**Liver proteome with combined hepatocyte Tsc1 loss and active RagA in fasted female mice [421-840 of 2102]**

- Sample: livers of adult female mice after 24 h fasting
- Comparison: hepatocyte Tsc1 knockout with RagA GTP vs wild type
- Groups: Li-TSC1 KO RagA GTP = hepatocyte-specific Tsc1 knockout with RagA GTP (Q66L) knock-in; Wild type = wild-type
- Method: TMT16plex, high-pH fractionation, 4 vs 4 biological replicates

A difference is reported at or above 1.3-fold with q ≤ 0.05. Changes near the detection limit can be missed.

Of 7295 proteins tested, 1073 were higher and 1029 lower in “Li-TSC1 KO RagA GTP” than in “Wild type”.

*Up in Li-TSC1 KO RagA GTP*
symbol,description,factor
Acyp2,Acylphosphatase-2,2x
Cirbp,Cold-inducible RNA-binding protein,2x
Sh3bgrl3,SH3 domain-binding glutamic acid-rich-like protein 3,2x
Limd2,LIM domain-containing protein 2,2x
Mbl2,Mannose-binding protein C,2x
Tpt1,Translationally-controlled tumor protein,2x
Cd2ap,CD2-associated protein,2x
Apoe,Apolipoprotein E,2x
Golm1,Golgi membrane protein 1,1.9x
Tgtp1/Tgtp2,T-cell-specific guanine nucleotide triphosphate-binding protein 1,1.9x
Cstb,Cystatin-B,1.9x
Fam25a,Protein FAM25A,1.9x
Itih5,Inter-alpha-trypsin inhibitor heavy chain H5,1.9x
Mcm4,DNA replication licensing factor MCM4,1.9x
Ermp1,Endoplasmic reticulum metallopeptidase 1,1.9x
Sdf4,45 kDa calcium-binding protein,1.9x
Igkv19-93,Immunoglobulin kappa chain variable 19-93,1.9x
S100a10,Protein S100-A10,1.9x
Trim47,E3 ubiquitin-protein ligase TRIM47,1.9x
Pvr,Poliovirus receptor,1.9x
Rexo2,"Oligoribonuclease, mitochondrial",1.9x
Hpx,Hemopexin,1.9x
Mcm5,DNA replication licensing factor MCM5,1.9x
Tgfbi,Transforming growth factor-beta-induced protein ig-h3,1.9x
Chil3,Chitinase-like protein 3,1.9x
Maged2,Melanoma-associated antigen D1,1.9x
Gstp1,Glutathione S-transferase P 1,1.9x
Zbp1,Z-DNA-binding protein 1,1.9x
Calm3/Calm2/Calm1,Calmodulin-3,1.9x
Prtn3,Myeloblastin,1.9x
Bad,Bcl2-associated agonist of cell death,1.9x
Fen1,Flap endonuclease 1,1.9x
Gmds,"GDP-mannose 4,6 dehydratase",1.9x
Hid1,Protein HID1,1.9x
Fyb2,FYN-binding protein 2,1.9x
Ckap4,Cytoskeleton-associated protein 4,1.9x
Hk2,Hexokinase-2,1.9x
Aktip,AKT-interacting protein,1.9x
Emilin1,EMILIN-1,1.9x
Pdap1,28 kDa heat- and acid-stable phosphoprotein,1.9x
Mlec,Malectin,1.9x
Mgat5,"Alpha-1,6-mannosylglycoprotein 6-beta-N-acetylglucosaminyltransferase A",1.8x
Igkv10-94,Immunoglobulin kappa variable 10-94,1.8x
Dap,Death-associated protein 1,1.8x
Arhgef2,Rho guanine nucleotide exchange factor 2,1.8x
Eif1ad,Probable RNA-binding protein EIF1AD,1.8x
P3h1,Prolyl 3-hydroxylase 1,1.8x
Slc25a24,Mitochondrial adenyl nucleotide antiporter SLC25A24,1.8x
Pcbp3,Poly(rC)-binding protein 3,1.8x
Prkrip1,PRKR-interacting protein 1,1.8x
Rnf181,E3 ubiquitin-protein ligase RNF181,1.8x
Lacc1,Purine nucleoside phosphorylase LACC1,1.8x
Akr1b1,Aldo-keto reductase family 1 member B1,1.8x
Gorasp2,Golgi reassembly-stacking protein 2,1.8x
Cast,Calpastatin,1.8x
Elane,Neutrophil elastase,1.8x
Islr,Immunoglobulin superfamily containing leucine-rich repeat protein,1.8x
Rnase4,Ribonuclease 4,1.8x
Marcksl1,MARCKS-related protein,1.8x
Ncf4,Neutrophil cytosol factor 4,1.8x
Mzb1,Marginal zone B- and B1-cell-specific protein,1.8x
Rac2,Ras-related C3 botulinum toxin substrate 2,1.8x
Ncf2,Neutrophil cytosol factor 2,1.8x
Eif4g3,Eukaryotic translation initiation factor 4 gamma 3,1.8x
Cyp51a1,Lanosterol 14-alpha demethylase,1.8x
Map4,Microtubule-associated protein 4,1.8x
Hcls1,Hematopoietic lineage cell-specific protein,1.8x
Plec,Plectin,1.8x
Anxa13,Annexin A13,1.8x
Cald1,Caldesmon 1,1.8x
Ncf1,Neutrophil cytosol factor 1,1.8x
Coro1a,Coronin-1A,1.8x
Ly6c2/Ly6c1,Lymphocyte antigen 6C2,1.8x
Nqo1,NAD(P)H dehydrogenase [quinone] 1,1.8x
Aldh18a1,Delta-1-pyrroline-5-carboxylate synthase,1.8x
Fbln2,Fibulin-2,1.8x
Coro2a,Coronin-2A,1.8x
Gnptab,N-acetylglucosamine-1-phosphotransferase subunits alpha/beta,1.8x
Ptk7,Inactive tyrosine-protein kinase 7,1.8x
Raph1,Ras association (RalGDS/AF-6) and pleckstrin homology domains 1,1.8x
Hmgb2,High mobility group protein B2,1.8x
Ctss,Cathepsin S,1.8x
Ncam1,Neural cell adhesion molecule 1,1.8x
Capn6,Calpain-6,1.8x
Ighv14-2,Immunoglobulin heavy variable 14-2,1.8x
Aprt,Adenine phosphoribosyltransferase,1.8x
Q9D7E4,UPF0449 protein C19orf25 homolog,1.8x
Ctsl,Procathepsin L,1.8x
Osbpl3,Oxysterol-binding protein-related protein 3,1.8x
Aebp1,Adipocyte enhancer-binding protein 1,1.8x
Snapin,SNARE-associated protein Snapin,1.8x
Colec12,Collectin-12,1.8x
Lama2,Laminin subunit alpha-2,1.8x
Gpx7,Glutathione peroxidase 7,1.8x
Zpr1,Zinc finger protein ZPR1,1.7x
C1galt1c1,C1GALT1-specific chaperone 1,1.7x
Tpm3-rs7,"Tropomyosin 3, related sequence 7",1.7x
Ifi47,GTP-binding protein,1.7x
Rtp3,Receptor-transporting protein 3,1.7x
Mcm6,DNA replication licensing factor MCM6,1.7x
Ptgr1,Prostaglandin reductase 1,1.7x
Pgd,"6-phosphogluconate dehydrogenase, decarboxylating",1.7x
Oxct1,"Succinyl-CoA:3-ketoacid coenzyme A transferase 1, mitochondrial",1.7x
Iqgap1,Ras GTPase-activating-like protein IQGAP1,1.7x
Slc35d1,Nucleotide sugar transporter SLC35D1,1.7x
Atox1,Copper transport protein ATOX1,1.7x
Anxa2,Annexin A2,1.7x
Gstm5,Glutathione S-transferase Mu 5,1.7x
Myh14,Myosin-14,1.7x
Cyb5r1,NADH-cytochrome b5 reductase 1,1.7x
Bloc1s3,Biogenesis of lysosome-related organelles complex 1 subunit 3,1.7x
Ero1a,ERO1-like protein alpha,1.7x
Cd48,CD48 antigen,1.7x
Mical1,[F-actin]-monooxygenase MICAL1,1.7x
Pfkp,"ATP-dependent 6-phosphofructokinase, platelet type",1.7x
Sorbs2,Sorbin and SH3 domain containing 2,1.7x
Arhgdia,Rho GDP-dissociation inhibitor 1,1.7x
Mlf2,Myeloid leukemia factor 2,1.7x
Man1b1,"Endoplasmic reticulum mannosyl-oligosaccharide 1,2-alpha-mannosidase",1.7x
Ano10,Anoctamin-10,1.7x
Sptlc1,Serine palmitoyltransferase 1,1.7x
Lbp,Lipopolysaccharide-binding protein,1.7x
Hp,Haptoglobin,1.7x
Septin5,Septin-5,1.7x
Bak1,Bcl-2 homologous antagonist/killer,1.7x
Myh9,Myosin-9,1.7x
Pdlim2,PDZ and LIM domain protein 2,1.7x
Pycard,Apoptosis-associated speck-like protein containing a CARD,1.7x
Orm1,Alpha-1-acid glycoprotein 1,1.7x
Smco4,Single-pass membrane and coiled-coil domain-containing protein 4,1.7x
Mcm7,DNA replication licensing factor MCM7,1.7x
Katna1/Katnal1,Katanin p60 ATPase-containing subunit A1,1.7x
G6pdx,Glucose-6-phosphate 1-dehydrogenase X,1.7x
Syap1,Synapse-associated protein 1,1.7x
Clip2,CAP-Gly domain-containing linker protein 2,1.7x
Gca,Grancalcin,1.7x
Shroom3,Protein Shroom3,1.7x
Plp2,Proteolipid protein 2,1.7x
Dnajc12,DnaJ homolog subfamily C member 12,1.7x
Atp6v1d,V-type proton ATPase subunit D,1.7x
Itih3,Inter-alpha-trypsin inhibitor heavy chain H3,1.7x
Vasp,Vasodilator-stimulated phosphoprotein,1.7x
Bloc1s1,Biogenesis of lysosome-related organelles complex 1 subunit 1,1.7x
Mospd1,Motile sperm domain-containing protein 1,1.7x
Ear2,Eosinophil cationic protein 2,1.7x
Ighv1-18,Immunoglobulin heavy variable V1-18,1.7x
Cobl,Protein cordon-bleu,1.7x
Casp1,Caspase-1,1.7x
Crygn,Gamma-crystallin N,1.7x
Fkbp7,Peptidyl-prolyl cis-trans isomerase FKBP7,1.7x
Slc39a11,Zinc transporter ZIP11,1.7x
Cmc4,Cx9C motif-containing protein 4,1.7x
Dynll1,"Dynein light chain 1, cytoplasmic",1.7x
Col18a1,Collagen alpha-1(XVIII) chain,1.7x
Lmna,Prelamin-A/C,1.7x
H2-T22,"Histocompatibility 2, T region locus 22",1.7x
Rtkn,Rhotekin,1.7x
Flna,Filamin-A,1.7x
Csrp2,Cysteine and glycine-rich protein 2,1.7x
Tpm4,Tropomyosin alpha-4 chain,1.7x
Bcl2l1,Bcl-2-like protein 1,1.7x
Nhsl3,NHS-like protein 3,1.7x
Ogn,Mimecan,1.7x
Soat1,Sterol O-acyltransferase 1,1.7x
Sqor,"Sulfide:quinone oxidoreductase, mitochondrial",1.7x
Jchain,Immunoglobulin J chain,1.7x
Chmp4b,Charged multivesicular body protein 4b,1.7x
Cetn2,Centrin-2,1.7x
Sult2a5,Sulfotransferase,1.7x
Ckb,Creatine kinase B-type,1.7x
Nos1ap,Carboxyl-terminal PDZ ligand of neuronal nitric oxide synthase protein,1.7x
Aif1,Allograft inflammatory factor 1,1.7x
Cttn,Src substrate cortactin,1.7x
Dync1li2,Cytoplasmic dynein 1 light intermediate chain 2,1.7x
Renbp,N-acylglucosamine 2-epimerase,1.7x
Ikbip,Inhibitor of nuclear factor kappa-B kinase-interacting protein,1.7x
Pdp1,"[Pyruvate dehydrogenase [acetyl-transferring]]-phosphatase 1, mitochondrial",1.7x
Tagln,Transgelin,1.7x
Skt,Sickle tail protein,1.7x
Phgdh,D-3-phosphoglycerate dehydrogenase,1.7x
Spon1,Spondin-1,1.7x
Mmp19,Matrix metalloproteinase-19,1.6x
Bloc1s5,Biogenesis of lysosome-related organelles complex 1 subunit 5,1.6x
Mtpn,Myotrophin,1.6x
Tnrc6b,Trinucleotide repeat-containing gene 6B protein,1.6x
Rap2b,Ras-related protein Rap-2b,1.6x
Dcn,Decorin,1.6x
Rftn1,Raftlin,1.6x
Coch,Cochlin,1.6x
Mmrn2,Multimerin-2,1.6x
Eef1b,Elongation factor 1-beta,1.6x
Ephx1,Epoxide hydrolase 1,1.6x
Ghitm,Growth hormone-inducible transmembrane protein,1.6x
Atxn2l,Ataxin-2-like protein,1.6x
Lgals1,Galectin-1,1.6x
Dnajc10,DnaJ homolog subfamily C member 10,1.6x
Ppp1r18,Phostensin,1.6x
Txndc5,Thioredoxin domain-containing protein 5,1.6x
Uso1,General vesicular transport factor p115,1.6x
Spats2l,SPATS2-like protein,1.6x
Ehd4,EH domain-containing protein 4,1.6x
Tifa,TRAF-interacting protein with FHA domain-containing protein A,1.6x
Calu,Calumenin,1.6x
Ag2,Uncharacterized protein C11orf96 homolog,1.6x
Cep170,Centrosomal protein of 170 kDa,1.6x
Sirpa,Tyrosine-protein phosphatase non-receptor type substrate 1,1.6x
Tfrc,Transferrin receptor protein 1,1.6x
Comtd1,Catechol O-methyltransferase domain-containing protein 1,1.6x
Mcrip1,Mapk-regulated corepressor-interacting protein 1,1.6x
Pcsk5,Proprotein convertase subtilisin/kexin type 5,1.6x

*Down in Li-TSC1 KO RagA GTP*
gene,protein_name,factor
Rmdn2,Regulator of microtubule dynamics protein 2,1.9x
Fgf1,Fibroblast growth factor 1,1.9x
Bdh1,"D-beta-hydroxybutyrate dehydrogenase, mitochondrial",1.9x
Cpa4/Cpa2,Carboxypeptidase A4,1.9x
Hsd17b2,Estradiol 17-beta-dehydrogenase 2,1.9x
Ces1c,Carboxylesterase 1C,1.9x
Cyp4f15,Cytochrome P450 CYP4F15,1.9x
Cmbl,Carboxymethylenebutenolidase homolog,1.9x
Dhrs1,Dehydrogenase/reductase SDR family member 1,1.9x
Lifr,Leukemia inhibitory factor receptor,1.9x
Gbe1,"1,4-alpha-glucan-branching enzyme",1.9x
Clec4g,C-type lectin domain family 4 member G,1.9x
Scrn3,Secernin-3,1.9x
Ezh1/Ezh2,Histone-lysine N-methyltransferase EZH1,1.9x
Hamp/Hamp2,Hepcidin,1.9x
Gulo,L-gulonolactone oxidase,1.9x
Col6a4,Collagen alpha-4(VI) chain,1.9x
Dazap1,DAZ-associated protein 1,1.9x
Slc29a1,Equilibrative nucleoside transporter 1,1.9x
Mettl26,Methyltransferase-like 26,1.9x
Gstt1,Glutathione S-transferase theta-1,1.9x
Slc14a1,Urea transporter 1,1.9x
Dapk2,Death-associated protein kinase 2,1.9x
Isoc2a,Isochorismatase domain-containing protein 2A,1.9x
Dpp4,Dipeptidyl peptidase 4,1.9x
Got1,"Aspartate aminotransferase, cytoplasmic",1.9x
Msrb1,Methionine-R-sulfoxide reductase B1,1.9x
Ggt5,Glutathione hydrolase 5 proenzyme,1.9x
Acy3,N-acyl-aromatic-L-amino acid amidohydrolase (carboxylate-forming),1.9x
Irs2,Insulin receptor substrate 2,1.9x
Rcl1,RNA 3'-terminal phosphate cyclase-like protein,1.9x
Tsc2,Tuberin,1.9x
Nceh1,Neutral cholesterol ester hydrolase 1,1.9x
Tubb1,Tubulin beta-1 chain,1.9x
Creb3l3,Cyclic AMP-responsive element-binding protein 3-like protein 3,1.9x
Rhbg,Ammonium transporter Rh type B,1.9x
Adhfe1,"Hydroxyacid-oxoacid transhydrogenase, mitochondrial",1.9x
Sdr42e1,Short-chain dehydrogenase/reductase family 42E member 1,1.9x
Etfb,Electron transfer flavoprotein subunit beta,1.9x
Gp1ba,Platelet glycoprotein Ib alpha chain,1.9x
Agl,Glycogen debranching enzyme,1.9x
Lonp2,"Lon protease homolog 2, peroxisomal",1.9x
Rbm5,RNA-binding protein 5,1.8x
Iah1,Isoamyl acetate-hydrolyzing esterase 1 homolog,1.8x
Tst,Thiosulfate sulfurtransferase,1.8x
Hyal2,Hyaluronidase-2,1.8x
Ada,Adenosine deaminase,1.8x
Decr2,"Peroxisomal 2,4-dienoyl-CoA reductase [(3E)-enoyl-CoA-producing]",1.8x
Clec3b,Tetranectin,1.8x
Txnip,Thioredoxin-interacting protein,1.8x
Bbox1,Gamma-butyrobetaine dioxygenase,1.8x
Fem1b,Protein fem-1 homolog B,1.8x
Slc22a23,Solute carrier family 22 member 23,1.8x
Gpx1,Glutathione peroxidase 1,1.8x
Ftl1,Ferritin light chain 1,1.8x
Mgam,"Sucrase-isomaltase, intestinal",1.8x
Acot4,Peroxisomal succinyl-coenzyme A thioesterase,1.8x
Cyp8b1,7-alpha-hydroxycholest-4-en-3-one 12-alpha-hydroxylase,1.8x
Atp2b4,Plasma membrane calcium-transporting ATPase 4,1.8x
Nadk2,"NAD kinase 2, mitochondrial",1.8x
Cd1d1/Cd1d2,Antigen-presenting glycoprotein CD1d1,1.8x
Asgr1,Asialoglycoprotein receptor 1,1.8x
Slc2a9,"Solute carrier family 2, facilitated glucose transporter member 9",1.8x
Abhd2,Monoacylglycerol lipase ABHD2,1.8x
Gckr,Glucokinase regulatory protein,1.8x
Acadm,"Medium-chain specific acyl-CoA dehydrogenase, mitochondrial",1.8x
Cpt1a,"Carnitine O-palmitoyltransferase 1, liver isoform",1.8x
Rbp4,Retinol-binding protein 4,1.8x
Vnn3,Vascular non-inflammatory molecule 3,1.8x
Atp2a3,Sarcoplasmic/endoplasmic reticulum calcium ATPase 3,1.8x
Hadha,"Trifunctional enzyme subunit alpha, mitochondrial",1.8x
Tmem205,Transmembrane protein 205,1.8x
Acp5,Tartrate-resistant acid phosphatase type 5,1.8x
Phospho1,Phosphoethanolamine/phosphocholine phosphatase,1.8x
Cyp2c68,"Cytochrome P450, family 2, subfamily c, polypeptide 68",1.8x
Eci2,Enoyl-CoA delta isomerase 2,1.8x
Slc20a2,Sodium-dependent phosphate transporter 2,1.8x
Entpd8,Ectonucleoside triphosphate diphosphohydrolase 8,1.8x
Smug1,Single-strand selective monofunctional uracil DNA glycosylase,1.8x
Endog,"Endonuclease G, mitochondrial",1.8x
Ephx2,Bifunctional epoxide hydrolase 2,1.8x
Mpv17l,Mpv17-like protein,1.8x
Vps37b,Vacuolar protein sorting-associated protein 37B,1.8x
Alad,Delta-aminolevulinic acid dehydratase,1.8x
Acacb,Acetyl-CoA carboxylase 2,1.8x
Bphl,Serine hydrolase BPHL,1.8x
Abcc6,ATP-binding cassette sub-family C member 6,1.8x
Dcxr,L-xylulose reductase,1.8x
Slc6a12,Sodium- and chloride-dependent betaine transporter,1.8x
Rdh7,Retinol dehydrogenase 7,1.8x
Crat,Carnitine O-acetyltransferase,1.8x
Cfd,Complement factor D,1.8x
Tinagl1,Tubulointerstitial nephritis antigen-like,1.8x
Slco1b2,Solute carrier organic anion transporter family member 1B2,1.8x
Bdh2,Dehydrogenase/reductase SDR family member 6,1.8x
H1-0,Histone H1.0,1.8x
Acadvl,"Very long-chain specific acyl-CoA dehydrogenase, mitochondrial",1.8x
Gp5,Platelet glycoprotein V,1.8x
Gaa,Lysosomal alpha-glucosidase,1.8x
Acsm5,"Acyl-coenzyme A synthetase ACSM5, mitochondrial",1.8x
Bco2,"Carotenoid-cleaving dioxygenase, mitochondrial",1.8x
Reep6,Receptor expression-enhancing protein 6,1.8x
Dhrs7l,Dehydrogenase/reductase 7 like 1,1.8x
Etfrf1,Electron transfer flavoprotein regulatory factor 1,1.8x
Pgm5,Phosphoglucomutase-like protein 5,1.8x
Cd300lg,CMRF35-like molecule 9,1.8x
Mpc1,Mitochondrial pyruvate carrier 1,1.8x
Cyp2c29,Cytochrome P450 2C29,1.8x
Ttn,Titin,1.8x
Btd,Biotinidase,1.8x
Adss1,Adenylosuccinate synthetase isozyme 1,1.8x
Pgghg,Protein-glucosylgalactosylhydroxylysine glucosidase,1.7x
Cyp2d22,Cytochrome P450,1.7x
Slc27a1,Long-chain fatty acid transport protein 1,1.7x
Scp2,Sterol carrier protein 2,1.7x
Tm6sf2,Transmembrane 6 superfamily member 2,1.7x
Phykpl,5-phosphohydroxy-L-lysine phospho-lyase,1.7x
Ncoa1,Nuclear receptor coactivator 1,1.7x
Slc1a2,Excitatory amino acid transporter 2,1.7x
Parvb,Beta-parvin,1.7x
Gprc6a,G-protein coupled receptor family C group 6 member A,1.7x
Tmod1,Tropomodulin-1,1.7x
Cyhr1,Cysteine and histidine-rich protein 1,1.7x
Shpk,Sedoheptulokinase,1.7x
Ttc7b,Tetratricopeptide repeat protein 7B,1.7x
Impa2,Inositol monophosphatase 2,1.7x
Tcp11l2,T-complex protein 11-like protein 2,1.7x
Abcb4,Phosphatidylcholine translocator ABCB4,1.7x
Ecm1,Extracellular matrix protein 1,1.7x
F11,Coagulation factor XI,1.7x
Rraga/Rragb,Ras-related GTP-binding protein A,1.7x
Macrod1,ADP-ribose glycohydrolase MACROD1,1.7x
Agxt2,"Alanine--glyoxylate aminotransferase 2, mitochondrial",1.7x
Nr1h4,Bile acid receptor,1.7x
Ephb4,Ephrin type-B receptor 4,1.7x
Marchf6,E3 ubiquitin-protein ligase MARCHF6,1.7x
Iqgap2,Ras GTPase-activating-like protein IQGAP2,1.7x
Pccb,"Propionyl-CoA carboxylase beta chain, mitochondrial",1.7x
Acad10,Acyl-CoA dehydrogenase family member 10,1.7x
Cutc,Copper homeostasis protein cutC homolog,1.7x
Gamt,Guanidinoacetate N-methyltransferase,1.7x
Thbs1,Thrombospondin-1,1.7x
Slc25a20,Mitochondrial carnitine/acylcarnitine carrier protein,1.7x
Ca14,Carbonic anhydrase 14,1.7x
C2cd2,C2 domain-containing protein 2,1.7x
Slc25a42,Mitochondrial coenzyme A transporter SLC25A42,1.7x
Cyp2d10,Cytochrome P450 2D10,1.7x
Slc26a1,Sulfate anion transporter 1,1.7x
Abca8b,ABC-type organic anion transporter ABCA8B,1.7x
Rnf14,E3 ubiquitin-protein ligase RNF14,1.7x
Klkb1,Plasma kallikrein,1.7x
Fitm2,Acyl-coenzyme A diphosphatase FITM2,1.7x
Asah2,Neutral ceramidase,1.7x
C1rl,Complement C1r subcomponent-like protein,1.7x
Plpp3,Phospholipid phosphatase 3,1.7x
Brap,BRCA1-associated protein,1.7x
Hykk,Hydroxylysine kinase,1.7x
Mtg2,Mitochondrial ribosome-associated GTPase 2,1.7x
Yod1,Ubiquitin thioesterase OTU1,1.7x
Cfp,Properdin,1.7x
Tm7sf2,Delta(14)-sterol reductase TM7SF2,1.7x
Pfkfb1,"6-phosphofructo-2-kinase/fructose-2,6-bisphosphatase 1",1.7x
Aldh4a1,"Delta-1-pyrroline-5-carboxylate dehydrogenase, mitochondrial",1.7x
Fasn,Fatty acid synthase,1.7x
Dhdh,"Trans-1,2-dihydrobenzene-1,2-diol dehydrogenase",1.7x
Ctsf,Cathepsin F,1.7x
Atl2,Atlastin-2,1.7x
Coro2b,Coronin-2B,1.7x
Mmrn1,Multimerin-1,1.7x
Nup210,Nuclear pore membrane glycoprotein 210,1.7x
Nlrp12,"NACHT, LRR and PYD domains-containing protein 12",1.7x
Hadhb,"Trifunctional enzyme subunit beta, mitochondrial",1.7x
Itga9,Integrin alpha-9,1.7x
Itga2b,Integrin alpha-IIb,1.7x
Apod,Apolipoprotein D,1.7x
Slc25a25,Mitochondrial adenyl nucleotide antiporter SLC25A25,1.7x
Adtrp,Androgen-dependent TFPI-regulating protein,1.7x
Clpx,"ATP-dependent clpX-like chaperone, mitochondrial",1.7x
Epb41l4b,Band 4.1-like protein 4B,1.7x
Tnks2,Poly [ADP-ribose] polymerase tankyrase-2,1.7x
Sult1c2,Sulfotransferase 1C2,1.7x
Helz,Probable helicase with zinc finger domain,1.7x
Enpep,Glutamyl aminopeptidase,1.7x
Dio1,Type I iodothyronine deiodinase,1.7x
Shmt2,"Serine hydroxymethyltransferase, mitochondrial",1.7x
Adgrl4,Adhesion G protein-coupled receptor L4,1.7x
Pde8a,"High affinity cAMP-specific and IBMX-insensitive 3',5'-cyclic phosphodiesterase 8A",1.7x
Nudt1,Oxidized purine nucleoside triphosphate hydrolase,1.7x
Pitpnc1,Cytoplasmic phosphatidylinositol transfer protein 1,1.7x
Abcb11,Bile salt export pump,1.7x
Sephs2,"Selenide, water dikinase 2",1.7x
Nit2,Omega-amidase NIT2,1.6x
Ablim3,Actin-binding LIM protein 3,1.6x
Adipor2,Adiponectin receptor protein 2,1.6x
Hspa12a,Heat shock 70 kDa protein 12A,1.6x
Fn3k,Fructosamine-3-kinase,1.6x
Acot12,Acetyl-coenzyme A thioesterase,1.6x
Oxsm,"3-oxoacyl-[acyl-carrier-protein] synthase, mitochondrial",1.6x
Mtatp6,ATP synthase F(0) complex subunit a,1.6x
Ces1e,Carboxylesterase 1E,1.6x
Npr3,Atrial natriuretic peptide receptor 3,1.6x
Nanp,N-acylneuraminate-9-phosphatase,1.6x
Pbld2,Phenazine biosynthesis-like domain-containing protein 2,1.6x
Keg1,Glycine N-acyltransferase-like protein Keg1,1.6x
Bnip3,BCL2/adenovirus E1B 19 kDa protein-interacting protein 3,1.6x
Alox12,Polyunsaturated fatty acid lipoxygenase ALOX12,1.6x
Agt,Angiotensinogen,1.6x
Pctp,Phosphatidylcholine transfer protein,1.6x
Slc23a1,Solute carrier family 23 member 1,1.6x
Khk,Ketohexokinase,1.6x